Title: Protein content of a conoid-enriched preparation from Toxoplasma gondii tachyzoites [1-313 of 1880]

The conoid is a small cone of tubulin-based fibers at the apical tip of Toxoplasma gondii and related apicomplexan parasites, and it takes part in gliding motility and host cell invasion. Tachyzoites were grown in human fibroblasts, and conoids were isolated from the parasites using the same preparation as for cryo-electron microscopy. The material was run into an SDS-PAGE gel, cut into sections, digested with trypsin and identified by tandem mass spectrometry against parasite and human databases, with proteins ranked by spectral counts.

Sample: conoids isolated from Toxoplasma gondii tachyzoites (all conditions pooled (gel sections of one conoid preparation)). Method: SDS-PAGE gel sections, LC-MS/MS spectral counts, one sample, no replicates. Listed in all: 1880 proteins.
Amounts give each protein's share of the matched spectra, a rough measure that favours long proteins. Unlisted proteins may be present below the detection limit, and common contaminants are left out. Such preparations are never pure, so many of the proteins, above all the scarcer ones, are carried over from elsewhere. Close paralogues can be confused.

Tubulin beta chain (TGME49_266960): 1.8%; Tubulin alpha chain (TUBA1): 1.5%; Myosin H (TGME49_243250): 1.1%; Myosin A (TGME49_235470): 1%; Transmembrane protein (TGME49_311230): 0.96%; ATP synthase subunit beta (ATPB): 0.89%; Elongation factor 1-alpha (TGME49_286420): 0.74%; Uncharacterized protein (TGME49_244470): 0.6%; ADP/ATP translocase (TGME49_249900): 0.54%; acid phosphatase (GAP50): 0.54%; Uncharacterized protein (TGME49_266630): 0.53%; ATP synthase subunit alpha (TGME49_204400): 0.52%; Rhoptry metalloprotease toxolysin TLN1 (TLN1): 0.52%; Uncharacterized protein (TGME49_258090): 0.49%; Peptidase M16, alpha subunit, putative (TGME49_202680): 0.41%.
Myosin C (TGME49_255190): 0.41%; Eukaryotic porin protein (TGME49_263300): 0.4%; Uncharacterized protein (TGME49_250820): 0.38%; Uncharacterized protein (TGME49_234270): 0.38%; Phosphate carrier, putative (TGME49_278990): 0.37%; Alveolin domain containing intermediate filament IMC1 (ALV1): 0.37%; Uncharacterized protein (TGME49_225020): 0.37%; Doublecortin domain-containing protein (TGME49_256030): 0.36%; Uncharacterized protein (TGME49_227000): 0.36%; Uncharacterized protein (TGME49_239300): 0.36%; Cytochrome p450 superfamily protein (TGME49_315770): 0.35%; PDI family protein (TGME49_232410): 0.35%; Alpha-1,4 glucan phosphorylase (TGME49_310670): 0.34%; Uncharacterized protein (TGME49_225690): 0.33%; G protein gamma domain-containing protein (TGME49_252880): 0.33%.
Glyceraldehyde-3-phosphate dehydrogenase (GAPDH1): 0.32%; Spindle assembly abnormal protein 6 N-terminal domain-containing protein (TGME49_301420): 0.31%; Uncharacterized protein (TGME49_320030): 0.31%; Uncharacterized protein (TGME49_274120): 0.3%; Uncharacterized protein (TGME49_235380): 0.3%; glutamate dehydrogenase (NADP(+)) (TGME49_293180): 0.29%; NUP210 Ig-like domain-containing protein (TGME49_297745): 0.29%; Peptidase M16 family potein, putative (TGME49_236210): 0.29%; Uncharacterized protein (TGME49_308860): 0.28%; Ubiquitin-like domain-containing protein (TGME49_278780): 0.28%; Kinesin motor domain-containing protein (TGME49_267370): 0.28%; Uncharacterized protein (TGME49_246720): 0.27%; Alveolin domain containing intermediate filament IMC4 (ALV4): 0.26%; Photosensitized INA-labeled protein PHIL1 (PHIL1): 0.26%; Uncharacterized protein (TGME49_234250): 0.26%.
Myosin F (TGME49_278870): 0.26%; Fructose-bisphosphate aldolase (TGME49_236040): 0.26%; Protein kinase (TGME49_231070): 0.25%; Tubulin beta chain (TGME49_221620): 0.25%; Heat shock protein HSP60 (HSP60): 0.25%; Uncharacterized protein (TGME49_268830): 0.25%; Microneme protein MIC3 (MIC3): 0.25%; Microtubule associated protein SPM1 (SPM1): 0.25%; Apicomplexan specific, related protein (TGME49_223790): 0.25%; Heat shock protein HSP20 (A0A125YY54): 0.24%; ATP-dependent metallopeptidase HflB subfamily protein (TGME49_202630): 0.24%; Helicase associated domain (Ha2) protein (TGME49_318440): 0.24%; Ribosomal protein RPL4 (RPL4): 0.23%; Rhoptry neck protein RON8 (RON8): 0.23%; Rhoptry neck protein RON5 (RON5): 0.23%.
SAG-related sequence SRS29B (SRS29B): 0.23%; Chaperonin protein BiP (TGME49_311720): 0.23%; Rhoptry protein ROP7 (ROP7): 0.23%; CRAL/TRIO domain-containing protein (TGME49_297180): 0.22%; Succinate dehydrogenase [ubiquinone] flavoprotein subunit, mitochondrial (TGME49_215590): 0.22%; Uncharacterized protein (TGME49_266080): 0.22%; Bax inhibitor 1, related protein (TGME49_255895): 0.22%; NLI interacting factor family phosphatase (TGME49_202550): 0.21%; Uncharacterized protein (TGME49_245640): 0.21%; Uncharacterized protein (TGME49_230340): 0.21%; Calmodulin (TGME49_257680): 0.21%; Cytochrome c1, heme protein (TGME49_246540): 0.21%; Ubiquinol-cytochrome c reductase (TGME49_288750): 0.21%; Glucose-6-phosphate 1-dehydrogenase (TGME49_294200): 0.2%; Myosin regulatory light chain, putative (TGME49_315780): 0.2%.
Actin ACT1 (ACT1): 0.2%; Alveolin domain containing intermediate filament IMC14 (ALV9): 0.2%; Uncharacterized protein (TGME49_231410): 0.2%; Uncharacterized protein (TGME49_263200): 0.19%; NADH:ubiquinone reductase (non-electrogenic) (TGME49_288830): 0.19%; Apical membrane antigen AMA1 (TGME49_255260): 0.19%; Transmembrane protein (TGME49_258870): 0.19%; GAP45 (TGME49_223940): 0.19%; 2-oxoglutarate/malate translocase OMT (OMT): 0.19%; Uncharacterized protein (TGME49_224700): 0.19%; Histone H4 (TGME49_239260): 0.19%; Serine aminopeptidase S33 domain-containing protein (TGME49_286580): 0.19%; Uncharacterized protein (TGME49_291880): 0.19%; Alkyl hydroperoxide reductase/ Thiol specific antioxidant/ Mal allergen, putative (TGME49_217890): 0.19%; Uncharacterized protein (TGME49_295420): 0.18%.
Calmodulin (CAM1): 0.18%; Uncharacterized protein (TGME49_222350): 0.18%; Dihydrolipoamide acetyltransferase component of pyruvate dehydrogenase complex (TGME49_319920): 0.18%; Histone H2B (TGME49_305160): 0.18%; FUSE-binding protein 2 / KH-type splicing regulatory protein (FUBP2): 0.18%; NADPH--hemoprotein reductase (TGME49_219630): 0.18%; Eukaryotic porin, putative (TGME49_218280): 0.18%; Rhoptry neck protein 2 (RON2): 0.18%; Proteophosphoglycan ppg4, related (TGME49_224540): 0.18%; PH domain-containing protein (TGME49_208340): 0.18%; 60S ribosomal protein L18a (RPL18A): 0.17%; Microneme protein MIC2 (MIC2): 0.17%; Ubiquinol cytochrome c oxidoreductase, putative (TGME49_320220): 0.17%; FAD Malate-dehydrogenase (MDH-FAD) (TGME49_288500): 0.17%; Uncharacterized protein (TGME49_255160): 0.16%.
Rhoptry neck protein RON3 (RON3): 0.16%; RNA recognition motif-containing protein (TGME49_262620): 0.16%; ATPase, AAA family protein (TGME49_234420): 0.16%; Delta-aminolevulinic acid dehydratase (PBGS): 0.16%; Uncharacterized protein (TGME49_297810): 0.16%; Uncharacterized protein (TGME49_292950): 0.16%; Proteophosphoglycan PPG1 (PPG1): 0.16%; PH domain-containing protein (TGME49_202120): 0.16%; Uncharacterized protein (TGME49_315510): 0.16%; Uncharacterized protein (TGME49_293540): 0.16%; Uncharacterized protein (TGME49_264040): 0.16%; Uncharacterized protein (TGME49_220370): 0.16%; Uncharacterized protein (TGME49_226990): 0.15%; Uncharacterized protein (TGME49_214880): 0.15%; Trypsin domain-containing protein (TGME49_262920): 0.15%.
Uncharacterized protein (TGME49_272155): 0.15%; Myosin J (TGME49_257470): 0.15%; EF hand domain-containing protein (TGME49_227800): 0.15%; Uncharacterized protein (TGME49_230940): 0.15%; Rhoptry kinase family protein ROP11 (Incomplete catalytic triad) (ROP11): 0.15%; Cyclic nucleotide-binding domain-containing protein (TGME49_219070): 0.15%; Kelch repeat and K+ channel tetramerisation domain containing protein (TGME49_262150): 0.15%; 2-oxoglutarate dehydrogenase, mitochondrial (TGME49_244200): 0.15%; Pyridine nucleotide-disulfide oxidoreductase domain-containing protein (TGME49_207620): 0.15%; Microneme protein MIC4 (MIC4): 0.14%; ATP synthase F1, delta subunit protein (TGME49_284540): 0.14%; Uncharacterized protein (TGME49_230850): 0.14%; Endonuclease/exonuclease/phosphatase family protein (TGME49_293190): 0.14%; non-specific serine/threonine protein kinase (CDPK6): 0.14%; Uncharacterized protein (TGME49_246940): 0.14%.
Ribosomal protein RPL3 (RPL3): 0.14%; Uncharacterized protein (TGME49_229640): 0.14%; Transmembrane protein (TGME49_229920): 0.14%; Alveolin domain containing intermediate filament IMC10 (ALV12): 0.14%; NADH-ubiquinone reductase complex 1 MLRQ subunit (TGME49_306670): 0.14%; Uncharacterized protein (TGME49_257300): 0.14%; subtilisin (SUB1): 0.14%; Alpha-galactosidase (TGME49_254880): 0.13%; Cytochrome c oxidase subunit, putative (TGME49_209260): 0.13%; Formin FRM1 (FRM1): 0.13%; RNA helicase (DDX17): 0.13%; Microneme protein MIC1 (MIC1): 0.13%; Thioredoxin, putative (TGME49_209950): 0.13%; CLU central domain-containing protein (TGME49_298010): 0.13%; Ribosomal protein RPL8 (RPL8): 0.13%.
MC family transporter, putative (TGME49_208790): 0.13%; Serine-rich adhesin platelets domain-containing (TGME49_310970): 0.13%; IMC-associated protein 1 (TGME49_283510): 0.13%; RNA helicase (DDX3X): 0.13%; Glutamate/leucine/phenylalanine/valine dehydrogenase family protein (TGME49_249390): 0.13%; Myosin light chain 3, related protein (TGME49_250840): 0.13%; Ribosomal protein (RPL10A): 0.13%; Alveolin domain containing intermediate filament IMC15 (ALV5): 0.13%; Glutathione s-transferase, n-terminal domain containing protein (TGME49_306030): 0.13%; Uncharacterized protein (TGME49_313380): 0.13%; Ribosomal protein RPL5 (RPL5): 0.13%; Sjogren's syndrome/scleroderma autoantigen 1 (Autoantigen p27) protein (TGME49_212260): 0.13%; 60S acidic ribosomal protein P0 (RPP0): 0.13%; Peroxiredoxin PRX3 (PRX3): 0.13%; Rhoptry neck protein RON4 (RON4): 0.13%.
14-3-3 protein (TGME49_263090): 0.12%; Formation of crista junctions protein 1 (TGME49_213670): 0.12%; Uncharacterized protein (TGME49_232130): 0.12%; Nuclease and tudor domain-containing protein (SND1): 0.12%; Uncharacterized protein (TGME49_238380): 0.12%; Calmodulin (TGME49_305050): 0.12%; Prohibitin (TGME49_243950): 0.12%; Cyclic nucleotide-binding domain-containing protein (TGME49_295850): 0.12%; Uncharacterized protein (TGME49_247050): 0.12%; non-specific serine/threonine protein kinase (TGME49_289050): 0.12%; Myosin head (Motor domain) domain-containing protein (TGME49_291020): 0.12%; Ribosomal protein RPL6 (RPL6): 0.12%; B-box zinc finger domain-containing protein (TGME49_271880): 0.12%; Dense granule protein GRA7 (GRA7): 0.12%; IMC sub-compartment protein ISP1 (ISP1): 0.12%.
Uncharacterized protein (TGME49_272520): 0.12%; Ribosomal protein RPL23A (RPL23A): 0.12%; Uncharacterized protein (TGME49_253140): 0.12%; Heat shock protein 90, putative (TGME49_244560): 0.12%; B-box zinc finger domain-containing protein (TGME49_242320): 0.12%; Perforin-like protein PLP1 (PLP1): 0.12%; Ribosomal-ubiquitin protein RPL40 (RPL40): 0.12%; Microtubule associated protein SPM2 (SPM2): 0.11%; Ribosomal protein RPL21 (RPL21): 0.11%; Uncharacterized protein (TGME49_260180): 0.11%; Mitochondrial association factor 1 form a1 (MAF1a1): 0.11%; Uncharacterized protein (TGME49_286600): 0.11%; GYF domain-containing protein (TGME49_311880): 0.11%; Transmembrane protein (TGME49_312150): 0.11%; Uncharacterized protein (TGME49_313480): 0.11%.
GCC2 and GCC3 domain-containing protein (TGME49_292020): 0.11%; Uncharacterized protein (TGME49_275650): 0.11%; Uncharacterized protein (TGME49_269290): 0.11%; Uncharacterized protein (TGME49_202220): 0.11%; Membrane protein FtsH1 (TGME49_259260): 0.11%; Prohibitin (TGME49_233100): 0.11%; RRM domain-containing protein (TGME49_230160): 0.11%; Acetyl-CoA carboxylase ACC1 (ACC1): 0.11%; Bacterial surface antigen (D15) domain-containing protein (TGME49_205570): 0.11%; Small ribosomal subunit protein eS1 (RPS3A): 0.11%; Arginyl-tRNA synthetase (TGME49_270690): 0.11%; Activating signal cointegrator 1 complex subunit 3 family 1 ASCC3L1, putative (TGME49_223390): 0.11%; Citrate synthase (TGME49_268890): 0.11%; Heat shock protein HSP70 (HSP70): 0.11%; Sortilin, putative (TGME49_290160): 0.11%.
Rhoptry kinase family protein ROP40 (Incomplete catalytic triad) (ROP40): 0.11%; Uncharacterized protein (TGME49_201760): 0.11%; Ribosomal protein RPL32 (RPL32): 0.11%; Multi-pass transmembrane protein (TGME49_219270): 0.11%; Uncharacterized protein (TGME49_217510): 0.11%; Integral membrane protein, DUF56 family protein, putative (TGME49_315930): 0.11%; Membrane occupation and recognition nexus protein MORN1 (MORN1): 0.11%; Membrane protein, putative (TGME49_225730): 0.11%; Guanylate-binding protein, N-terminal domain-containing protein (TGME49_304990): 0.11%; Oxidoreductase, 2OG-Fe(II) oxygenase family protein (TGME49_290920): 0.1%; Kinesin heavy chain, putative (TGME49_273560): 0.1%; Heat shock protein (TGME49_251780): 0.1%; Transmembrane protein (TGME49_313080): 0.1%; Uncharacterized protein (TGME49_284620): 0.1%; Inner membrane complex protein IMC2A (IMC2A): 0.1%.
Uncharacterized protein (TGME49_225340): 0.1%; Myosin E (TGME49_239560): 0.1%; Emp24/gp25L/p24 family protein (TGME49_310750): 0.1%; Glyceraldehyde-3-phosphate dehydrogenase GAPDH2 (GAPDH2): 0.1%; Omega secalin, putative (TGME49_231960): 0.1%; LETM1 family protein (TGME49_288400): 0.1%; Dihydroorotate dehydrogenase (quinone), mitochondrial (TGME49_210790): 0.1%; Uncharacterized protein (TGME49_215430): 0.1%; Uncharacterized protein (TGME49_235340): 0.1%; Alveolin domain containing intermediate filament IMC3 (ALV3): 0.1%; Myosin heavy chain, putative (TGME49_258060): 0.1%; Serine/threonine-protein phosphatase (TGME49_269460): 0.1%; Adaptin c-terminal domain-containing protein (TGME49_272600): 0.099%; Pre-mRNA processing splicing factor PRP8 (PRP8): 0.099%; Thioredoxin domain-containing protein (TGME49_201800): 0.099%.
Clu domain-containing protein (TGME49_240380): 0.099%; Alveolin domain containing intermediate filament IMC7 (IMC7): 0.099%; Heat shock protein HSP90 (HSP90): 0.096%; Calmodulin (TGME49_226040): 0.096%; Uncharacterized protein (TGME49_319900): 0.096%; ABC transporter transmembrane region domain-containing protein (TGME49_209190): 0.096%; Uncharacterized protein (TGME49_234380): 0.096%; Aspartyl protease ASP3 (ASP3): 0.096%; 40S ribosomal protein S7 (RPS7): 0.096%; Ribosomal protein RPL13A (RPL13A): 0.096%; Uncharacterized protein (TGME49_258970): 0.094%; Ribosomal protein RPL10 (RPL10): 0.094%; 3-oxoacyl-[acyl-carrier-protein] reductase (TGME49_217740): 0.094%; Carrier superfamily protein (TGME49_208560): 0.094%; Pyruvate dehydrogenase complex subunit PDH-E3I (PDHE3I): 0.094%.
ATP synthase subunit gamma, mitochondrial (TGME49_231910): 0.094%; Apicomplexan specific, related protein (TGME49_219500): 0.094%; Uncharacterized protein (TGME49_274160): 0.094%; Succinate dehydrogenase [ubiquinone] iron-sulfur subunit, mitochondrial (TGME49_215280): 0.094%; Dihydrolipoamide acetyltransferase component of pyruvate dehydrogenase complex (PDHE2): 0.094%; Uncharacterized protein (TGME49_271090): 0.094%; Uncharacterized protein (TGME49_289990): 0.094%; Histone lysine methyltransferase, SET, putative (TGME49_292170): 0.092%; KH domain protein (TGME49_280370): 0.092%; Serine/threonine-protein phosphatase (TGME49_290170): 0.092%; Calcium-dependent protein kinase 1 (CDPK2A): 0.092%; Calmodulin (TGME49_249240): 0.092%; GYF domain-containing protein (TGME49_298610): 0.089%; Uncharacterized protein (TGME49_217680): 0.089%; Filamin/ABP280 repeat-containing protein (TGME49_271780): 0.089%.
Clathrin heavy chain (TGME49_290950): 0.089%; Nucleoporin FG repeat region protein (TGME49_313430): 0.089%; Uncharacterized protein (TGME49_252630): 0.089%; Bifunctional dihydrofolate reductase-thymidylate synthase (TGME49_249180): 0.089%; Uncharacterized protein (TGME49_272000): 0.087%; Translocation protein SEC62 (TGME49_293570): 0.087%; mitogen-activated protein kinase kinase (ROP17): 0.087%; B-box zinc finger domain-containing protein (TGME49_299190): 0.087%; Ribosomal protein RPL9 (RPL9): 0.087%; Uncharacterized protein (TGME49_263080): 0.087%; protein-serine/threonine phosphatase (TGME49_270320): 0.087%; Uncharacterized protein (TGME49_209490): 0.087%; Microneme protein MIC10 (MIC10): 0.087%; 60S ribosomal protein L7a (RPL7A): 0.087%; MSP (Major sperm protein) domain-containing protein (TGME49_318160): 0.087%.
GTPase RAB7 (RAB7): 0.084%; protein disulfide-isomerase (TGME49_238040): 0.084%; Ribosomal protein RPL35A (RPL35A): 0.084%; Spindle assembly abnormal protein 6 N-terminal domain-containing protein (TGME49_306430): 0.084%; Centrosomal protein of 44 kDa (TGME49_313790): 0.084%; P-type Cu(+) transporter (PMCAA1): 0.084%; Dynein light chain (TGME49_223000): 0.084%; Uncharacterized protein (TGME49_223750): 0.082%; ClpB, putative (TGME49_275690): 0.082%; Nuclear transport factor 2 (Ntf2) domain-containing protein (TGME49_243960): 0.082%; Uncharacterized protein (TGME49_289540): 0.082%; poly(ADP-ribose) glycohydrolase (TGME49_280380): 0.082%; 40S ribosomal protein S8 (RPS8): 0.082%; Glucose-6-phosphate 1-dehydrogenase (TGME49_278830): 0.082%; RNA pseudouridine synthase superfamily protein (TGME49_306660): 0.082%.
Alveolin domain containing intermediate filament IMC6 (IMC6): 0.082%; Uncharacterized protein (TGME49_313270): 0.079%; Stripes inner membrane complex protein (TGME49_267500): 0.079%; Ribosomal protein RPL17 (RPL17): 0.079%; RNA recognition motif-containing protein (TGME49_321500): 0.079%; Calmodulin (TGME49_269442): 0.079%; Protein transport protein SEC23 (TGME49_291680): 0.079%; Corepressor complex CRC230 (CRC230): 0.079%; Cell-cycle-associated protein kinase GSK, putative (TGME49_265330): 0.079%; Translation elongation factor 2 family protein, putative (TGME49_205470): 0.079%; ribose-phosphate diphosphokinase (TGME49_220100): 0.079%; Ribosomal protein RPL30 (RPL30): 0.079%; Uncharacterized protein (TGME49_313780): 0.079%.

Alpha and beta tubulin lead the list, as expected for a structure built from tubulin fibers and associated microtubules, and known apical or conoid-associated proteins such as myosin H, a doublecortin-domain protein and a SAS-6-like protein also rank high. Mitochondrial proteins (ATP synthase subunits, ADP/ATP translocase, porin), inner membrane complex alveolins and the rhoptry protease TLN1 are also abundant. The preparation is therefore an enrichment that still carries other parasite compartments, not a pure conoid. Values are each protein's share of all spectra in the sample, not absolute amounts.